Title: rpsD Small ribosomal subunit protein uS4, Mycobacterium tuberculosis [P9WH35]

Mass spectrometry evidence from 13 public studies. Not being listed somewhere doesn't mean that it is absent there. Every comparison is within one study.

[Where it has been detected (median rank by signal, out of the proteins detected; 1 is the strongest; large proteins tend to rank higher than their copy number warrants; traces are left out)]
cultured cells; rank 81 of 2000 (11 studies, middle half 48 to 120)

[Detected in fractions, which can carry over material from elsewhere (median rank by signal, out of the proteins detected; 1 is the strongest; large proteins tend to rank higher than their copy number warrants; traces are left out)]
cultured cells, inner membrane domain; rank 51 of 570 (1 study)

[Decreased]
culture filtrate of Mycobacterium tuberculosis clinical isolate S169 cultures | acid stress pH 4.5 vs pH 6.5 | 2.6x (n=3)